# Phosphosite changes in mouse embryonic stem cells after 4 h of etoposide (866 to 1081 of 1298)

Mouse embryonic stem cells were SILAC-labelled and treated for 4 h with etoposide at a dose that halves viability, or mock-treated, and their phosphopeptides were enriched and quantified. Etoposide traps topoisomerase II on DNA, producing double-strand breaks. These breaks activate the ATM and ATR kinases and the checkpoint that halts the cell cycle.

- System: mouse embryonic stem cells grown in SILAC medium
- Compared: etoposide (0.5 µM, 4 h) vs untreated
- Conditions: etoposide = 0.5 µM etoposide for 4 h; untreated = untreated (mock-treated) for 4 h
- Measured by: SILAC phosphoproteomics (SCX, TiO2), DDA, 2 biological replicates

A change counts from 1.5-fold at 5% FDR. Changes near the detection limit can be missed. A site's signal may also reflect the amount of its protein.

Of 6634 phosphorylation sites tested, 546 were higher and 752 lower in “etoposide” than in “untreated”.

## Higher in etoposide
symbol,residue,protein_id,factor,same_direction_in
Rapgef1,S291,E0CXV1,1.6x,2/2
Kif20a,S542,P97329,1.6x,2/2
Pcif1,T150,P59114,1.6x,2/2
Ampd2,S113,Q9DBT5,1.6x,2/2
Erf,T357,P70459,1.6x,2/2
Cwc27,S163,Q3TKY6,1.6x,2/2
Prkaa1,T490,Q5EG47,1.6x,2/2
Fam83d,S458,Q9D7I8,1.6x,2/2
Rpa2,S29,Q62193,1.6x,2/2
Srrm2,S984,Q8BTI8,1.6x,2/2
Eif4ebp1,S100,Q60876,1.6x,2/2
Rfx7,S1224,F8VPJ6,1.6x,2/2
Nup153,S331,E9Q3G8,1.6x,2/2
Map7,S202,O88735,1.6x,2/2
Znf518b,S837,B2RRE4,1.6x,2/2
Cldn12,S228,Q9ET43,1.6x,2/2
Lgals1,S8,P16045,1.6x,2/2
Nedd4,S309,P46935,1.6x,2/2
Pias1,S485,O88907,1.6x,2/2
Ptpn14,S314,Q62130,1.6x,2/2
Macroh2a1,T178,Q9QZQ8,1.6x,2/2
Rictor,S1576,Q6QI06,1.6x,2/2
Nol12,S135,Q8BG17,1.6x,2/2
Gpr107,S537,Q8BUV8,1.6x,2/2
Krba1,S787,Q6NXZ1,1.6x,2/2
Prr5l,S28,A2AVJ5,1.6x,2/2
Cep170b,S534,Q80U49,1.6x,2/2
Atn1,S77,O35126,1.6x,2/2
Zmym1,S48,A2A7T8,1.6x,2/2
Msh6,S261,P54276,1.6x,2/2
Plekha7,S469,Q3UIL6,1.6x,2/2
Tp53bp1,S631,P70399,1.6x,2/2
Pcif1,S144,P59114,1.6x,2/2
Ptprk,S868,P35822,1.6x,2/2
Klhl26,S13,Q8BGY4,1.6x,2/2
Ptgfrn,S875,Q9WV91,1.6x,2/2
Rb1,T819,P13405,1.6x,2/2
Tns3,S571,Q5SSZ5,1.6x,2/2
Acacb,S1332,E9Q4Z2,1.6x,2/2
Rnf169,S234,E9Q7F2,1.6x,2/2
Dock6,S878,E9QPN7,1.6x,2/2
Lphn2,S1291,A0A0G2JFV3,1.6x,2/2
Scap,S934,Q6GQT6,1.6x,2/2
Trerf1,T749,Q8BXJ2,1.6x,2/2
Atg14,S3,Q8CDJ3,1.6x,2/2
Rfc2,S19,Q9WUK4,1.6x,2/2
Eps15l1,S610,Q60902,1.6x,2/2
Map3k4,S492,O08648,1.6x,2/2
Stag2,S1061,O35638,1.6x,2/2
Eif4enif1,S344,Q9EST3,1.6x,2/2
Ube4b,S78,Q9ES00,1.6x,2/2
Arid3a,S78,Q62431,1.6x,2/2
Hnrnpu,S561,Q8VEK3,1.6x,2/2
Hdac1,S423,O09106,1.6x,2/2
Kif13b,S1814,E9Q4K7,1.6x,2/2
Tmem230,S24,Q8CIB6,1.6x,2/2
Brwd1,S1784,E9Q2N1,1.6x,2/2
Ubr7,S265,Q8BU04,1.6x,2/2
Dhx16,S105,G3X8X0,1.6x,2/2
Srrm2,T2056,Q8BTI8,1.6x,2/2
Rab11fip1,S236,Q9D620,1.6x,2/2
Tgs1,S431,Q923W1,1.5x,2/2
Gtse1,S313,Q8R080,1.5x,2/2
Mfap1,S118,Q9CQU1,1.5x,2/2
Jun,S73,P05627,1.5x,2/2
Mllt4,S1755,E9Q852,1.5x,2/2
Nav2,S1853,V9GXT3,1.5x,2/2
Rgcc,S97,Q9DBX1,1.5x,2/2
Cep170b,S1166,Q80U49,1.5x,2/2
Lig1,S94,P37913,1.5x,2/2
Map3k2,S514,Q61083,1.5x,2/2
Nup98,T1069,Q6PFD9,1.5x,2/2
Arhgap35,S773,Q91YM2,1.5x,2/2
Prkaa1,S486,Q5EG47,1.5x,2/2
Actn4,S160,P57780,1.5x,2/2
Saal1,S6,Q9D2C2,1.5x,2/2
Ppp1r12a,S909,Q9DBR7,1.5x,2/2
Akirin2,S18,B1AXD8,1.5x,2/2
Naa38,S18,Q9D2U5,1.5x,2/2
Arhgef2,S174,Q60875,1.5x,2/2
Bptf,S1187,E9Q6A7,1.5x,2/2
Ric1,S1150,Q69ZJ7,1.5x,2/2
Rab11fip1,S346,Q9D620,1.5x,2/2
Osbpl11,S15,Q8CI95,1.5x,2/2
Tpd52l2,S96,Q9CYZ2,1.5x,2/2
Msl3,T409,Q9WVG9,1.5x,2/2
Sntb2,S202,Q61235,1.5x,2/2
Huwe1,S3663,Q7TMY8,1.5x,2/2
Sh3bp1,S589,P55194,1.5x,2/2
Dnd1,S341,Q6VY05,1.5x,2/2
Ptma,S10,P26350,1.5x,2/2
Mapkapk5,S212,O54992,1.5x,2/2
Usp34,S487,Q6ZQ93,1.5x,2/2
Cdk1,T161,P11440,1.5x,2/2
Mprip,S1015,P97434,1.5x,2/2
Kat6b,S359,Q8BRB7,1.5x,2/2
Sall4,S802,Q8BX22,1.5x,2/2
Epha2,S900,Q03145,1.5x,2/2
Thumpd1,S119,Q99J36,1.5x,2/2
Brca1,S717,P48754,1.5x,2/2
Rbbp8,S720,Q80YR6,1.5x,2/2
Mpp1,S5,P70290,1.5x,2/2
Akap12,S598,Q9WTQ5,1.5x,2/2
Hycc2,S442,Q8C729,1.5x,2/2
Trerf1,T752,Q8BXJ2,1.5x,2/2
Rnf169,S390,E9Q7F2,1.5x,2/2
Srrm2,S2070,Q8BTI8,1.5x,2/2
Tbc1d10b,S647,Q8BHL3,1.5x,2/2

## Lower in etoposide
symbol,residue,protein_id,factor,same_direction_in
Zc3h18,S45,Q0P678,2x,2/2
Ccdc6,S247,D3YZP9,2x,2/2
Slc7a6,S8,Q8BGK6,2x,2/2
Klc1,S459,O88447,2x,2/2
Tom1,S208,O88746,2x,2/2
Ythdf2,S39,Q91YT7,2x,2/2
Fam110a,S7,Q8R184,1.9x,2/2
Atn1,S107,O35126,1.9x,2/2
Scyl3,S439,Q9DBQ7,1.9x,2/2
Mex3c,S313,Q05A36,1.9x,2/2
Cntrob,S79,Q8CB62,1.9x,2/2
Ep400,S2586,Q8CHI8,1.9x,2/2
Zfand5,S58,O88878,1.9x,2/2
Gja1,S314,P23242,1.9x,2/2
Pcm1,S1228,Q9R0L6,1.9x,2/2
Sec16a,S1995,E9QAT4,1.9x,2/2
Slc8a2,S622,Q8K596,1.9x,2/2
Ddx18,T101,Q8K363,1.9x,2/2
Ctu2,S200,Q3U308,1.9x,2/2
Bard1,S378,O70445,1.9x,2/2
H1-5,S18,P43276,1.9x,2/2
Wiz,S1167,O88286,1.9x,2/2
Tpr,S1259,F6ZDS4,1.9x,2/2
Ndc1,S470,Q8VCB1,1.9x,2/2
Znf518a,S467,B2RRF6,1.9x,2/2
Pogz,S329,Q8BZH4,1.9x,2/2
Trim28,S489,Q62318,1.9x,2/2
Paxip1,S327,Q6NZQ4,1.9x,2/2
Cdc5l,S303,Q6A068,1.9x,2/2
Commd10,S12,Q8JZY2,1.9x,2/2
Ammecr1l,S74,Q8JZZ6,1.9x,2/2
Ahctf1,S2188,Q8CJF7,1.9x,2/2
Cdca2,S950,Q14B71,1.9x,2/2
Hnrnpa2b1,S259,O88569,1.9x,2/2
Exo1,S589,Q9QZ11,1.9x,2/2
Cfap36,S85,Q8C6E0,1.9x,2/2
Brd7,S269,O88665,1.9x,2/2
Rpl18,S130,P35980,1.9x,2/2
Nol8,S300,Q3UHX0,1.9x,2/2
Apc,S2713,Q61315,1.9x,2/2
Spdl1,S541,Q923A2,1.9x,2/2
Atxn3,S268,Q9CVD2,1.9x,2/2
Rpgr,S518,Q9R0X5,1.9x,2/2
Taf3,T365,Q5HZG4,1.9x,2/2
Zdbf2,S269,Q5SS00,1.9x,2/2
Wiz,S1370,O88286,1.9x,2/2
Utf1,S12,Q6J1H4,1.9x,2/2
Elavl2,S221,Q60899,1.9x,2/2
Usp36,S578,B1AQJ2,1.9x,2/2
Pogz,S333,Q8BZH4,1.8x,2/2
Rbm27,T447,Q5SFM8,1.8x,2/2
Sox11,S244,Q7M6Y2,1.8x,2/2
Lpin3,S826,Q99PI4,1.8x,2/2
Kdm3b,S715,Q6ZPY7,1.8x,2/2
Prrc2a,S761,Q7TSC1,1.8x,2/2
Pabpc4,S315,A3KFU8,1.8x,2/2
Gtf2f1,T437,Q3THK3,1.8x,2/2
Mllt4,S1704,E9Q852,1.8x,2/2
Rps11,S74,P62281,1.8x,2/2
Sin3a,S10,Q60520,1.8x,2/2
Champ1,S316,A0A140T8S5,1.8x,2/2
Top2a,S4,Q01320,1.8x,2/2
Fam169a,S359,Q5XG69,1.8x,2/2
Lin54,S264,Q571G4,1.8x,2/2
Ercc6,S158,F8VPZ5,1.8x,2/2
Melk,S490,Q61846,1.8x,2/2
Mycbp2,S2331,Q7TPH6,1.8x,2/2
Otud4,S1000,B2RRE7,1.8x,2/2
Ulk1,S450,O70405,1.8x,2/2
Srrm2,T2268,Q8BTI8,1.8x,2/2
Ep400,S182,Q8CHI8,1.8x,2/2
Scfd1,S300,Q8BRF7,1.8x,2/2
Pola2,T127,P33611,1.8x,2/2
Ccdc88a,S1387,Q5SNZ0,1.8x,2/2
Pym1,S138,Q8CHP5,1.8x,2/2
Cdca7,T203,Q9D0M2,1.8x,2/2
Smg1,S3567,Q8BKX6,1.8x,2/2
Acin1,S667,Q9JIX8,1.8x,2/2
Wee1,T187 and/or T190,P47810,1.8x,2/2
Trip12,S1024,G5E870,1.8x,2/2
Slc1a5,S518,P51912,1.8x,2/2
Jpt1,T54,P97825,1.8x,2/2
Crocc,S1476,Q8CJ40,1.8x,2/2
Cdca2,S390,Q14B71,1.8x,2/2
Ahi1,T5,Q8K3E5,1.8x,2/2
Psrc1,S211,Q9D0P7,1.8x,2/2
Pola2,T130,P33611,1.8x,2/2
Skt,S1686,A2AQ25,1.8x,2/2
Utp18,S114 and/or S115,Q5SSI6,1.8x,2/2
Atn1,S101,O35126,1.8x,2/2
Rif1,S2144,Q6PR54,1.8x,2/2
Sept11,S9,A0A0J9YTY0,1.8x,2/2
Mtmr14,S622,Q8VEL2,1.8x,2/2
A630010A05Rik,T11,A9C474,1.8x,2/2
Cdk5rap2,S1243,Q8K389,1.8x,2/2
Sarnp,S162,Q9D1J3,1.8x,2/2
Cep192,S76,E9Q4Y4,1.8x,2/2
E2f8,S71,Q58FA4,1.8x,2/2
Kif13b,S1432,E9Q4K7,1.8x,2/2
L1td1,S323,Q587J6,1.8x,2/2
Tamalin,S384,Q9JJA9,1.8x,2/2
Sema4b,S780,Q62179,1.8x,2/2
Gprasp1,S923,Q5U4C1,1.8x,2/2
Plekha5,S574,E9Q6H8,1.8x,2/2
Atp5f1b,S21,P56480,1.8x,2/2
Tcf20,S31,Q9EPQ8,1.8x,2/2
Pcyt1b,S233,Q811Q9,1.8x,2/2
Vim,S56,P20152,1.7x,2/2